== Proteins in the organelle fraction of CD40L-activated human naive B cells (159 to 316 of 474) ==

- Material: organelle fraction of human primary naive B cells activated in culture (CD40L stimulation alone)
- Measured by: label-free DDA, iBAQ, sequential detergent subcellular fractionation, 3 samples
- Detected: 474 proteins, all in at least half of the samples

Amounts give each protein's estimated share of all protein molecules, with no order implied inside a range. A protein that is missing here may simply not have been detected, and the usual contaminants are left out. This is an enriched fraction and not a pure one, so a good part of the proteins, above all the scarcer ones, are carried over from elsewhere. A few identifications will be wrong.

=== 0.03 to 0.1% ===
- ABHD10 [Q9NUJ1]  known location: mitochondrion
- ACADVL [P49748]  known location: mitochondrion
- ACAT1 [P24752]  known location: mitochondrion
- ACTB [P60709]  known location: cytoplasm and cytoskeleton
- ACTR3 [P61158]  known location: cytoplasm and cytoskeleton
- ALDH9A1 [P49189]  known location: cytoplasm and cytosol
- ANXA6 [P08133]  known location: cytoplasm and melanosome
- ARHGDIB [P52566]  known location: cytoplasm and cytosol
- ARPC1B [O15143]  known location: cytoplasm and cytoskeleton
- BAX [Q07812]  known location: mitochondrion and cytoplasm
- CALR [P27797]  known location: endoplasmic reticulum and cytoplasm
- CAPZB [P47756]  known location: cytoplasm and cytoskeleton
- CNPY2 [Q9Y2B0]  known location: endoplasmic reticulum
- COPZ1 [P61923]  known location: cytoplasm and Golgi
- DCXR [Q7Z4W1]  known location: membrane
- DECR1 [Q16698]  known location: mitochondrion
- DLST [P36957]  known location: mitochondrion and nucleus
- EEF1D [P29692]  known location: nucleus
- ENO1 [P06733]  known location: cytoplasm and cell membrane
- ERAP1 [Q9NZ08]  known location: endoplasmic reticulum
- ERH [P84090]  known location: nucleus
- ERP44 [Q9BS26]  known location: endoplasmic reticulum
- ESYT1 [Q9BSJ8]  known location: endoplasmic reticulum and cell membrane
- FH [P07954]  known location: mitochondrion and cytoplasm
- FUBP1 [Q96AE4]  known location: nucleus
- FUNDC2 [Q9BWH2]  known location: mitochondrion and nucleus
- GATD3 [P0DPI2]  known location: mitochondrion
- GLIPR2 [Q9H4G4]  known location: Golgi
- HADHA [P40939]  known location: mitochondrion
- HNRNPAB [Q99729]  known location: nucleus and cytoplasm
- HNRNPF [P52597]  known location: nucleus and nucleoplasm
- HNRNPH3 [P31942]  known location: nucleus
- HNRNPM [P52272]  known location: nucleus and nucleolus
- HNRNPR [O43390]  known location: nucleus and microsome
- HSPE1 [P61604]  known location: mitochondrion
- HYOU1 [Q9Y4L1]  known location: endoplasmic reticulum
- ICAM3 [P32942]  known location: membrane
- IGHD [P01880]  known location: secreted and cell membrane
- KHSRP [Q92945]  known location: nucleus and cytoplasm
- LAMP1 [P11279]  known location: lysosome and endosome membrane
- LGALS9/LGALS9B/LGALS9C [O00182]  known location: cytoplasm and nucleus
- LTA4H [P09960]  known location: cytoplasm
- LYZ [P61626]  known location: secreted
- MACROH2A1 [O75367]  known location: nucleus and chromosome
- MDH1 [P40925]  known location: cytoplasm and cytosol
- ME2 [P23368]  known location: mitochondrion
- MIX23 [Q4VC31]
- MSN [P26038]  known location: cell membrane and cytoplasm
- NRAS/HRAS [P01111]  known location: cell membrane and Golgi
- NSF [P46459]  known location: cytoplasm
- PABPN1/BCL2L2 [Q86U42]  known location: nucleus and cytoplasm
- PARP1 [P09874]  known location: chromosome and nucleus
- PCBP1 [Q15365]  known location: nucleus and cytoplasm
- PCBP2/PCBP3 [Q15366]  known location: nucleus and cytoplasm
- PCK2 [Q16822]  known location: mitochondrion
- PFN1 [P07737]  known location: cytoplasm and cytoskeleton
- PHB2 [Q99623]  known location: mitochondrion and cytoplasm
- PLIN3 [O60664]  known location: lipid droplet and endosome membrane
- PPA2 [Q9H2U2]  known location: mitochondrion
- PPP1CA [P62136]  known location: cytoplasm and nucleus
- PRDX4 [Q13162]  known location: cytoplasm and endoplasmic reticulum
- PTBP1 [P26599]  known location: nucleus
- PTGES2 [Q9H7Z7]  known location: Golgi and cytoplasm
- PTPN6 [P29350]  known location: cytoplasm and nucleus
- PTPRC [P08575]  known location: cell membrane and membrane raft
- RAB1B/RAB1C [Q9H0U4]  known location: cytoplasm and membrane
- RACK1 [P63244]  known location: cell membrane and cytoplasm
- RALY [Q9UKM9]  known location: nucleus
- RBMX/RBMXL1 [P38159]  known location: nucleus
- RDH11 [Q8TC12]  known location: endoplasmic reticulum
- RHOG [P84095]  known location: cell membrane
- RPL10A [P62906]  known location: cytoplasm
- RPL13A/RPL13AP3 [P40429]  known location: cytoplasm
- RPL27 [P61353]  known location: cytoplasm and cytosol
- RPL7A [P62424]  known location: cytoplasm
- RPLP0/RPLP0P6 [P05388]  known location: nucleus and cytoplasm
- RPS13 [P62277]  known location: cytoplasm and nucleus
- RPS19 [P39019]  known location: cytoplasm and nucleus
- SCP2 [P22307]  known location: peroxisome and cytoplasm
- SDR39U1 [Q9NRG7]
- SEPTIN9 [Q9UHD8]  known location: cytoplasm and cytoskeleton
- SFPQ [P23246]  known location: nucleus and cytoplasm
- SH3GLB1 [Q9Y371]  known location: cytoplasm and Golgi
- SLC25A5 [P05141]  known location: mitochondrion and membrane
- SLC35A4 [L0R6Q1]  known location: mitochondrion
- SNRPD2 [P62316]  known location: cytoplasm and cytosol
- SNX3 [O60493]  known location: early endosome and cytoplasmic vesicle
- SSBP1 [Q04837]  known location: mitochondrion
- ST13/ST13P4/ST13P5 [P50502]  known location: cytoplasm
- TAGLN2 [P37802]
- TARDBP [Q13148]  known location: nucleus and cytoplasm
- TIMM13 [Q9Y5L4]  known location: mitochondrion
- TUBA1A/TUBA1C/TUBA1B/… [Q71U36]  known location: cytoplasm and cytoskeleton
- TUBB/TUBB2B/TUBB2A [P07437]  known location: cytoplasm and cytoskeleton
- VAMP7 [P51809]  known location: cytoplasmic vesicle and secretory vesicle membrane
- VCP [P55072]  known location: cytoplasm and cytosol
- VDAC2 [P45880]  known location: mitochondrion and membrane
- XRCC5 [P13010]  known location: nucleus and nucleolus

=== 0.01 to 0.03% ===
- ACTN4 [O43707]  known location: nucleus and cytoplasm
- AK3 [Q9UIJ7]  known location: mitochondrion
- APEX1 [P27695]  known location: nucleus and nucleolus
- API5 [Q9BZZ5]  known location: nucleus and cytoplasm
- ASAH1 [Q13510]  known location: lysosome and secreted
- BACC1 [Q8IXM2]  known location: nucleus
- BCL2 [P10415]  known location: mitochondrion and nucleus
- BUB3 [O43684]  known location: nucleus and chromosome
- CAPN1 [P07384]  known location: cytoplasm and cell membrane
- CD83 [Q01151]  known location: membrane
- CORO1A [P31146]  known location: cytoplasm and cytoskeleton
- COX5A [P20674]  known location: mitochondrion
- CRYZ [Q08257]  known location: cytoplasm
- CTSZ [Q9UBR2]  known location: lysosome
- DBNL [Q9UJU6]  known location: cytoplasm and cytoskeleton
- DHRS7 [Q9Y394]  known location: endoplasmic reticulum
- DHX9 [Q08211]  known location: nucleus and nucleoplasm
- ECI1 [P42126]  known location: mitochondrion
- EFHD2 [Q96C19]  known location: membrane raft
- EIF4A3 [P38919]  known location: nucleus and cytoplasm
- ERO1A [Q96HE7]  known location: endoplasmic reticulum and Golgi
- FMNL1 [O95466]  known location: cytoplasm and cell membrane
- FUS/TAF15 [P35637]  known location: nucleus
- GNAS [P63092]  known location: cell membrane
- GNB2/GNB4 [P62879]  known location: cytoplasm and perinuclear region
- GPX1 [P07203]  known location: cytoplasm and mitochondrion
- GRPEL1 [Q9HAV7]  known location: mitochondrion
- HSP90AA1 [P07900]  known location: nucleus and cytoplasm
- HSPA1B/HSPA1A [P0DMV9]  known location: cytoplasm and cytoskeleton
- HTRA2 [O43464]  known location: mitochondrion and endoplasmic reticulum
- ILF3 [Q12906]  known location: nucleus and nucleolus
- IVD [P26440]  known location: mitochondrion
- LAMTOR1 [Q6IAA8]  known location: lysosome and late endosome membrane
- LYN [P07948]  known location: cell membrane and nucleus
- LYPLAL1 [Q5VWZ2]  known location: cytoplasm and cytosol
- MATR3 [P43243]  known location: nucleus
- NONO [Q15233]  known location: nucleus and nucleolus
- PABPC1 [P11940]  known location: cytoplasm and stress granule
- PDHB [P11177]  known location: mitochondrion
- PGK1 [P00558]  known location: cytoplasm and cytosol
- PSMA3 [P25788]  known location: cytoplasm and nucleus
- PSMA4 [P25789]  known location: cytoplasm and nucleus
- RAB6A/RAB6B [P20340]  known location: Golgi and cytoplasmic vesicle
- RAN [P62826]  known location: nucleus and cytoplasm
- RBM39 [Q14498]  known location: nucleus
- RPL12 [P30050]  known location: cytoplasm
- SEC22B [O75396]  known location: endoplasmic reticulum and Golgi
- SLC25A3 [Q00325]  known location: mitochondrion
- SLC3A2 [P08195]  known location: apical cell membrane and cell membrane
- SNRPB2 [P08579]  known location: nucleus
- SNX2 [O60749]  known location: early endosome membrane and cell projection
- SQOR [Q9Y6N5]  known location: mitochondrion
- SRSF6 [Q13247]  known location: nucleus
- SUCLA2 [Q9P2R7]  known location: mitochondrion
- TFAM [Q00059]  known location: mitochondrion
- TMPO [P42167]  known location: nucleus and cytoplasm
- TPP1 [O14773]  known location: lysosome and melanosome
- TRAP1 [Q12931]  known location: mitochondrion
- UGGT1 [Q9NYU2]  known location: endoplasmic reticulum
- YWHAB [P31946]  known location: cytoplasm and melanosome